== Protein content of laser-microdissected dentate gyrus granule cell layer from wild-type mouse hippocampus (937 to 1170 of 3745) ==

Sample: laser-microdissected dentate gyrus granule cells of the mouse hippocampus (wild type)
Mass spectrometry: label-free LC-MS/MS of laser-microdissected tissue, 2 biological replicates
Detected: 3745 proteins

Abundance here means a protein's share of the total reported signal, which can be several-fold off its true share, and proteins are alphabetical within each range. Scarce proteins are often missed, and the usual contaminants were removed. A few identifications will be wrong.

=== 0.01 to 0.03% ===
Aak1 (AP2-associated protein kinase 1) [Q3UHJ0]
Abi1 (Abl interactor 1) [Q8CBW3]
Abi2 (Abl interactor 2) [P62484]
Abracl (Costars family protein ABRACL) [Q4KML4]
Acadl (Long-chain specific acyl-CoA dehydrogenase, mitochondrial) [P51174]
Acat2 (Acetyl-CoA acetyltransferase, cytosolic) [Q8CAY6]
Adss2 (Adenylosuccinate synthetase isozyme 2) [P46664]
Ahcy (Adenosylhomocysteinase) [P50247]
Aldh2 (Aldehyde dehydrogenase, mitochondrial) [P47738]
Anp32e (Acidic leucine-rich nuclear phosphoprotein 32 family member E) [P97822]
Ap2s1 (AP-2 complex subunit sigma) [P62743]
Apoa1 (Apolipoprotein A-I) [Q00623]
Apoe (Apolipoprotein E) [P08226]
Appl1 (DCC-interacting protein 13-alpha) [Q8K3H0]
Arf5 (ADP-ribosylation factor 5) [P84084]
Arhgap1 (Rho GTPase-activating protein 1) [Q5FWK3]
Arhgef2 (Rho guanine nucleotide exchange factor 2) [Q60875]
Arl6ip5 (PRA1 family protein 3) [Q8R5J9]
Arl8b (ADP-ribosylation factor-like protein 8B) [Q9CQW2]
Atp6ap1 (V-type proton ATPase subunit S1) [Q9R1Q9]
Atp6v1g2 (V-type proton ATPase subunit G 2) [Q9WTT4]
Banf1 (Barrier-to-autointegration factor) [O54962]
Baz1b (Tyrosine-protein kinase BAZ1B) [Q9Z277]
Bcl11b (B-cell lymphoma/leukemia 11B) [Q99PV8]
Bdh1 (D-beta-hydroxybutyrate dehydrogenase, mitochondrial) [Q80XN0]
Bpnt1 (3'(2'),5'-bisphosphate nucleotidase 1) [Q9Z0S1]
Bri3bp (BRI3-binding protein) [Q8BXV2]
Brk1 (Protein BRICK1) [Q91VR8]
Bub3 (Mitotic checkpoint protein BUB3) [Q9WVA3]
Cdc5l (Cell division cycle 5-like protein) [Q6A068]
Cdipt (CDP-diacylglycerol--inositol 3-phosphatidyltransferase) [Q8VDP6]
Ckap4 (Cytoskeleton-associated protein 4) [Q8BMK4]
Clasp2 (CLIP-associating protein 2) [Q8BRT1]
Copa (Coatomer subunit alpha) [Q8CIE6]
Copb1 (Coatomer subunit beta) [Q9JIF7]
Cops2 (COP9 signalosome complex subunit 2) [P61202]
Cops4 (COP9 signalosome complex subunit 4) [O88544]
Cops5 (COP9 signalosome complex subunit 5) [O35864]
Cpe (Carboxypeptidase E) [Q00493]
Cplx2 (Complexin-2) [P84086]
Creb1/Atf1 (Cyclic AMP-responsive element-binding protein 1) [Q01147]
Crk (Adapter molecule crk) [Q64010]
Csnk2a2 (Casein kinase II subunit alpha') [O54833]
Ctnna2 (Catenin alpha-2) [Q61301]
Ctnnb1 (Catenin beta-1) [Q02248]
Cyb5r3 (NADH-cytochrome b5 reductase 3) [Q9DCN2]
Cyria (CYFIP-related Rac1 interactor A) [Q8BHZ0]
Dazap1 (DAZ-associated protein 1) [Q9JII5]
Dbt (Lipoamide acyltransferase component of branched-chain alpha-keto acid dehydrogenase complex, mitochondrial) [P53395]
Dclk1 (Serine/threonine-protein kinase DCLK1) [Q9JLM8]
Ddb1 (DNA damage-binding protein 1) [Q3U1J4]
Ddost (Dolichyl-diphosphooligosaccharide--protein glycosyltransferase 48 kDa subunit) [O54734]
Ddx6 (Probable ATP-dependent RNA helicase DDX6) [P54823]
Dek (Protein DEK) [Q7TNV0]
Dlg4 (Disks large homolog 4) [Q62108]
Dnajb6 (DnaJ homolog subfamily B member 6) [O54946]
Dnajc6 (Auxilin) [Q80TZ3]
Dock10 (Dedicator of cytokinesis protein 10) [Q8BZN6]
Dpysl3 (Dihydropyrimidinase-related protein 3) [Q62188]
Dusp3 (Dual specificity protein phosphatase 3) [Q9D7X3]
Dync1li2 (Cytoplasmic dynein 1 light intermediate chain 2) [Q6PDL0]
Dynlrb1 (Dynein light chain roadblock-type 1) [P62627]
Echs1 (Enoyl-CoA hydratase, mitochondrial) [Q8BH95]
Edc4 (Enhancer of mRNA-decapping protein 4) [Q3UJB9]
Eftud2 (116 kDa U5 small nuclear ribonucleoprotein component) [O08810]
Ehd1 (EH domain-containing protein 1) [Q9WVK4]
Eif2s1 (Eukaryotic translation initiation factor 2 subunit 1) [Q6ZWX6]
Eif2s2 (Eukaryotic translation initiation factor 2 subunit 2) [Q99L45]
Eif3c (Eukaryotic translation initiation factor 3 subunit C) [Q8R1B4]
Eif3d (Eukaryotic translation initiation factor 3 subunit D) [O70194]
Eif3g (Eukaryotic translation initiation factor 3 subunit G) [Q9Z1D1]
Eif3l (Eukaryotic translation initiation factor 3 subunit L) [Q8QZY1]
Eif4b (Eukaryotic translation initiation factor 4B) [Q8BGD9]
Elavl3 (ELAV-like protein 3) [Q60900]
Epb41l2 (Band 4.1-like protein 2) [O70318]
Epb41l3 (Band 4.1-like protein 3) [Q9WV92]
Eprs1 (Bifunctional glutamate/proline--tRNA ligase) [Q8CGC7]
Esd (S-formylglutathione hydrolase) [Q9R0P3]
FAM120A (Constitutive coactivator of PPAR-gamma-like protein 1) [Q6A0A9]
Fbll1 (RNA 2'-O-methyltransferase FBLL1) [Q80WS3]
Flot2 (Flotillin-2) [Q60634]
Gad1 (Glutamate decarboxylase 1) [P48318]
Gdap1l1 (Ganglioside-induced differentiation-associated protein 1-like 1) [Q8VE33]
Gna11 (Guanine nucleotide-binding protein subunit alpha-11) [P21278]
Gnai2 (Guanine nucleotide-binding protein G(i) subunit alpha-2) [P08752]
Gnaz (Guanine nucleotide-binding protein G(z) subunit alpha) [O70443]
Gng12 (Guanine nucleotide-binding protein G(I)/G(S)/G(O) subunit gamma-12) [Q9DAS9]
Gphn (Gephyrin) [Q8BUV3]
Gprin1 (G protein-regulated inducer of neurite outgrowth 1) [Q3UNH4]
Grb2 (Growth factor receptor-bound protein 2) [Q60631]
Gria2 (Glutamate receptor 2) [P23819]
Hagh (Hydroxyacylglutathione hydrolase, mitochondrial) [Q99KB8]
Hcfc1 (Host cell factor 1) [Q61191]
Hmox2 (Heme oxygenase 2) [O70252]
Hprt1 (Hypoxanthine-guanine phosphoribosyltransferase) [P00493]
Hspa4l (Heat shock 70 kDa protein 4L) [P48722]
Hsph1 (Heat shock protein 105 kDa) [Q61699]
Idh2 (Isocitrate dehydrogenase [NADP], mitochondrial) [P54071]
Inpp1 (Inositol polyphosphate 1-phosphatase) [P49442]
Kbtbd11 (Kelch repeat and BTB domain-containing protein 11) [Q8BNW9]
Kcnab2 (Voltage-gated potassium channel subunit beta-2) [P62482]
Kif5c (Kinesin heavy chain isoform 5C) [P28738]
Lancl1 (Glutathione S-transferase LANCL1) [O89112]
Lasp1 (LIM and SH3 domain protein 1) [Q61792]
Letm1 (Mitochondrial proton/calcium exchanger protein) [Q9Z2I0]
Lgi1 (Leucine-rich glioma-inactivated protein 1) [Q9JIA1]
Lrpap1 (Alpha-2-macroglobulin receptor-associated protein) [P55302]
Lsm2 (U6 snRNA-associated Sm-like protein LSm2) [O35900]
Lsm7 (U6 snRNA-associated Sm-like protein LSm7) [Q9CQQ8]
Luc7l2 (Putative RNA-binding protein Luc7-like 2) [Q7TNC4]
Macf1 (Microtubule-actin cross-linking factor 1, isoforms 1/2/3/4) [Q9QXZ0]
Macroh2a2 (Core histone macro-H2A.2) [Q8CCK0]
Map1lc3b (Microtubule-associated protein 1 light chain 3 beta) [Q9CQV6]
Map4 (Microtubule-associated protein 4) [P27546]
Mast3 (Microtubule-associated serine/threonine-protein kinase 3) [Q3U214]
Mat2a (S-adenosylmethionine synthase isoform type-2) [Q3THS6]
Msn (Moesin) [P26041]
Mtch2 (Mitochondrial carrier homolog 2) [Q791V5]
Mtnd4 (NADH-ubiquinone oxidoreductase chain 4) [P03911]
Myh9 (Myosin-9) [Q8VDD5]
Nap1l4 (Nucleosome assembly protein 1-like 4) [Q78ZA7]
Nbea (Neurobeachin) [Q9EPN1]
Ndufa12 (NADH dehydrogenase [ubiquinone] 1 alpha subcomplex subunit 12) [Q7TMF3]
Ndufa6 (NADH dehydrogenase [ubiquinone] 1 alpha subcomplex subunit 6) [Q9CQZ5]
Ndufa7 (NADH dehydrogenase [ubiquinone] 1 alpha subcomplex subunit 7) [Q9Z1P6]
Ndufab1 (Acyl carrier protein, mitochondrial) [Q9CR21]
Ndufb1 (NADH dehydrogenase [ubiquinone] 1 beta subcomplex subunit 1) [P0DN34]
Ndufb6 (NADH dehydrogenase [ubiquinone] 1 beta subcomplex subunit 6) [Q3UIU2]
Ndufs5 (NADH dehydrogenase [ubiquinone] iron-sulfur protein 5) [Q99LY9]
Nefl (Neurofilament light polypeptide) [P08551]
Nolc1 (Nucleolar and coiled-body phosphoprotein 1) [E9Q5C9]
Nop58 (Nucleolar protein 58) [Q6DFW4]
Nudt3 (Diphosphoinositol polyphosphate phosphohydrolase 1) [Q9JI46]
Omg (Oligodendrocyte-myelin glycoprotein) [Q63912]
Osbpl1a (Oxysterol-binding protein-related protein 1) [Q91XL9]
Pa2g4 (Proliferation-associated protein 2G4) [P50580]
Pcbp3 (Poly(rC)-binding protein 3) [P57722]
Pdcd6 (Programmed cell death protein 6) [P12815]
Pde1a (Dual specificity calcium/calmodulin-dependent 3',5'-cyclic nucleotide phosphodiesterase 1A) [Q61481]
Pdhx (Pyruvate dehydrogenase protein X component, mitochondrial) [Q8BKZ9]
Pds5b (Sister chromatid cohesion protein PDS5 homolog B) [Q4VA53]
Pfas (Phosphoribosylformylglycinamidine synthase) [Q5SUR0]
Pip4k2b (Phosphatidylinositol 5-phosphate 4-kinase type-2 beta) [Q80XI4]
Plcb1 (1-phosphatidylinositol 4,5-bisphosphate phosphodiesterase beta-1) [Q9Z1B3]
Pld3 (5'-3' exonuclease PLD3) [O35405]
Plec (Plectin) [Q9QXS1]
Ppme1 (Protein phosphatase methylesterase 1) [Q8BVQ5]
Ppp1r1a (Protein phosphatase 1 regulatory subunit 1A) [Q9ERT9]
Ppp2r2a (Serine/threonine-protein phosphatase 2A 55 kDa regulatory subunit B alpha isoform) [Q6P1F6]
Ppp3cb (Serine/threonine-protein phosphatase 2B catalytic subunit beta isoform) [P48453]
Prep (Prolyl endopeptidase) [Q9QUR6]
Prkar1a (cAMP-dependent protein kinase type I-alpha regulatory subunit) [Q9DBC7]
Prkcg (Protein kinase C gamma type) [P63318]
Prmt1 (Protein arginine N-methyltransferase 1) [Q9JIF0]
Prpf40a (Pre-mRNA-processing factor 40 homolog A) [Q9R1C7]
Psmb2 (Proteasome subunit beta type-2) [Q9R1P3]
Psmb3 (Proteasome subunit beta type-3) [Q9R1P1]
Psmb7 (Proteasome subunit beta type-7) [P70195]
Psmc1 (26S proteasome regulatory subunit 4) [P62192]
Psmd3 (26S proteasome non-ATPase regulatory subunit 3) [P14685]
Psmd5 (26S proteasome non-ATPase regulatory subunit 5) [Q8BJY1]
Psmd6 (26S proteasome non-ATPase regulatory subunit 6) [Q99JI4]
Pvalb (Parvalbumin alpha) [P32848]
Pycr3 (Pyrroline-5-carboxylate reductase 3) [Q9DCC4]
Qars1 (Glutamine--tRNA ligase) [Q8BML9]
Rab11fip5 (Rab11 family-interacting protein 5) [Q8R361]
Rangap1 (Ran GTPase-activating protein 1) [P46061]
Rap1a (Ras-related protein Rap-1A) [P62835]
Rasal1 (RasGAP-activating-like protein 1) [Q9Z268]
Rbfox1 (RNA binding protein fox-1 homolog 1) [Q9JJ43]
Rbmx (RNA-binding motif protein, X chromosome) [Q9WV02]
Rnf40 (E3 ubiquitin-protein ligase BRE1B) [Q3U319]
Rnmt (mRNA cap guanine-N(7) methyltransferase) [Q9D0L8]
RO60 (RNA-binding protein Ro60) [O08848]
Rpl18a (Large ribosomal subunit protein eL20) [P62717]
Rpl21 (Large ribosomal subunit protein eL21) [O09167]
Sar1a (Small COPII coat GTPase SAR1A) [P36536]
Sec23ip (SEC23-interacting protein) [Q6NZC7]
Sec31a (Protein transport protein Sec31A) [Q3UPL0]
Serpinb6 (Serpin B6) [Q60854]
Sf3a2 (Splicing factor 3A subunit 2) [Q62203]
Sf3a3 (Splicing factor 3A subunit 3) [Q9D554]
Sf3b4 (Splicing factor 3B subunit 4) [Q8QZY9]
Sf3b5 (Splicing factor 3B subunit 5) [Q923D4]
Slc17a7 (Vesicular glutamate transporter 1) [Q3TXX4]
Slc4a10 (Sodium-driven chloride bicarbonate exchanger) [Q5DTL9]
Smarca2 (SWI/SNF-related matrix-associated actin-dependent regulator of chromatin subfamily A member 2) [Q6DIC0]
Smarce1 (SWI/SNF-related matrix-associated actin-dependent regulator of chromatin subfamily E member 1) [O54941]
Snd1 (Staphylococcal nuclease domain-containing protein 1) [Q78PY7]
Snrpc (U1 small nuclear ribonucleoprotein C) [Q62241]
Sod1 (Superoxide dismutase [Cu-Zn]) [P08228]
Spon1 (Spondin-1) [Q8VCC9]
Spr (Sepiapterin reductase) [Q64105]
Sri (Sorcin) [Q6P069]
Srsf6 (Serine/arginine-rich splicing factor 6) [Q3TWW8]
Ssr4 (Translocon-associated protein subunit delta) [Q62186]
Stmn2 (Stathmin-2) [P55821]
Strap (Serine-threonine kinase receptor-associated protein) [Q9Z1Z2]
Stx1a (Syntaxin-1A) [O35526]
Stx8 (Syntaxin-8) [O88983]
Stxbp6 (Syntaxin-binding protein 6) [Q8R3T5]
Sugp2 (SURP and G-patch domain-containing protein 2) [Q8CH09]
Sugt1 (Protein SGT1 homolog) [Q9CX34]
Taok1 (Serine/threonine-protein kinase TAO1) [Q5F2E8]
Tcea1 (Transcription elongation factor A protein 1) [P10711]
Tcerg1 (Transcription elongation regulator 1) [Q8CGF7]
Timm13 (Mitochondrial import inner membrane translocase subunit Tim13) [P62075]
Tmed2 (Transmembrane emp24 domain-containing protein 2) [Q9R0Q3]
Tmod2 (Tropomodulin-2) [Q9JKK7]
Tmpo (Lamina-associated polypeptide 2, isoforms beta/delta/epsilon/gamma) [Q61029]
Tmx4 (Thioredoxin-related transmembrane protein 4) [Q8C0L0]
Top1 (DNA topoisomerase 1) [Q04750]
Tpd52l2 (Tumor protein D54) [Q9CYZ2]
Tpm1 (Tropomyosin alpha-1 chain) [P58771]
Trim2 (Tripartite motif-containing protein 2) [Q9ESN6]
Trim33 (E3 ubiquitin-protein ligase TRIM33) [Q99PP7]
Tsc22d1 (TSC22 domain family protein 1) [P62500]
Tspan7 (Tetraspanin-7) [Q62283]
Tst (Thiosulfate sulfurtransferase) [P52196]
Ttn (Titin) [A2ASS6]
Txnrd1 (Thioredoxin reductase 1, cytoplasmic) [Q9JMH6]
Ube2m (NEDD8-conjugating enzyme Ubc12) [P61082]
Ubqln1 (Ubiquilin-1) [Q8R317]
Ubtf (Nucleolar transcription factor 1) [P25976]
Ugp2 (UTP--glucose-1-phosphate uridylyltransferase) [Q91ZJ5]
Upf1 (Regulator of nonsense transcripts 1) [Q9EPU0]
Vapb (Vesicle-associated membrane protein-associated protein B) [Q9QY76]
Vbp1 (Prefoldin subunit 3) [P61759]
Wbp2 (WW domain-binding protein 2) [P97765]
Xpnpep1 (Xaa-Pro aminopeptidase 1) [Q6P1B1]
Xrn2 (5'-3' exoribonuclease 2) [Q9DBR1]
Yars1 (Tyrosine--tRNA ligase, cytoplasmic) [Q91WQ3]
Ykt6 (Synaptobrevin homolog YKT6) [Q9CQW1]
Znf207 (BUB3-interacting and GLEBS motif-containing protein ZNF207) [Q9JMD0]